== Elovl4 (Very long chain fatty acid elongase 4) in Mus musculus ==

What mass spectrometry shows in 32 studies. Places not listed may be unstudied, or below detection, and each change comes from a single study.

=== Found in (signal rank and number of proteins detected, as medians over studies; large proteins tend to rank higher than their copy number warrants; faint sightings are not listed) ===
paw skin: rank 1800 of 6900 (2 studies, 1600 to 1900)
retina: rank 1900 of 4600 (8 studies, middle half 1800 to 2200)
primary neurons: rank 3000 of 9200 (1 study)
neural retina: rank 2600 of 6200 (2 studies, 1700 to 3500)
hippocampal neurons: rank 3300 of 8000 (1 study)
Neuro-2a cells: rank 3100 of 7200 (2 studies, 1800 to 4500)
MIN6 cells: rank 3800 of 8300 (1 study)
cultured hippocampal neurons: rank 2900 of 4400 (1 study)
brain: rank 4600 of 7500 (5 studies, 3600 to 6400)
striatum: rank 4700 of 7800 (1 study)
thalamus: rank 5000 of 8800 (1 study)
cortical neurons: rank 4500 of 6900 (3 studies, 3600 to 4600)
cerebellum: rank 4800 of 6900 (1 study)

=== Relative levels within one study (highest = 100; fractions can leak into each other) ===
paw skin 100, dorsal spinal cord 8, dorsal root ganglion 7

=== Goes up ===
CYLD-deficient vs wild-type, day 3 of reprogramming, in mouse embryonic fibroblasts and early iPSC colonies during reprogramming with Yamanaka factors: 1.9x (n=3)
CYLD-deficient vs wild-type, day 4 of reprogramming, in mouse embryonic fibroblasts and early iPSC colonies during reprogramming with Yamanaka factors: 2.4x (n=3)
day 3 vs day 0 of reprogramming, CYLD-deficient, in mouse embryonic fibroblasts and early iPSC colonies during reprogramming with Yamanaka factors: 2.5x (n=3)

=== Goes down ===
4 weeks vs 1 week of age, in brain of C57BL/6J mice: 1.7x (n=9)

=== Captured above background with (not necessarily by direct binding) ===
PSD95 intrabody-TurboID vs control TurboID, AppNL-G-F mice, 1 month, in biotinylated proteins captured from hippocampal CA1 pyramidal neurons of mice: 2.7x (n=4)
PSD95-TurboID in stratum oriens vs control TurboID, in biotinylated proteins captured from hippocampal CA1 of mice: 2.3x (n=4)

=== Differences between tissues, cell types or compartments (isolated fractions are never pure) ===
lung vs liver, in Mus musculus membranes: 2.6x lower (n=3)
outer nuclear layer vs photoreceptor segments, in control mice, in Mus musculus: 1.7x higher (n=6)